LAS21, GPI ethanolamine phosphate transferase 2 in Saccharomyces cerevisiae

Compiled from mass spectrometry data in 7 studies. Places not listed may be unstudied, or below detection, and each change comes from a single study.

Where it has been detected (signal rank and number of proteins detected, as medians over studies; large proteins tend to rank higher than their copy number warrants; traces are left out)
  cultured cells | #2200 of 3800 (6 studies, 840 to 3800)

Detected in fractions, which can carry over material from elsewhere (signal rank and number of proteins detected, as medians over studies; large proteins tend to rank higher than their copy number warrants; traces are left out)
  cultured cells, ER membranes, Rtn1 immunoisolation | #290 of 1600 (1 study)
  cultured cells, carbonate-washed membranes | #750 of 2900 (1 study)

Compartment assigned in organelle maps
  endoplasmic reticulum | yeast cells

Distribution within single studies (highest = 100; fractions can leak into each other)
  fractions of cultured cells: ER membranes, Rtn1 immunoisolation 100, carbonate-washed membranes 24, whole 18, crude membranes 12
  fractions of cultured cells: 6,000 g pellet 100, 3,000 g pellet 70, 1,000 g pellet 52, 12,000 g pellet 36

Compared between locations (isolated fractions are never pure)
  Elo3-isolated ER membranes vs whole cell lysate [Saccharomyces cerevisiae cells expressing Elo3 bait grown in SCD complete medium]: 1.5-fold lower (n=3)
  Rtn1-isolated ER membranes vs whole cell lysate [Saccharomyces cerevisiae cells expressing Rtn1 bait grown in SCD complete medium]: 1.4-fold lower (n=3)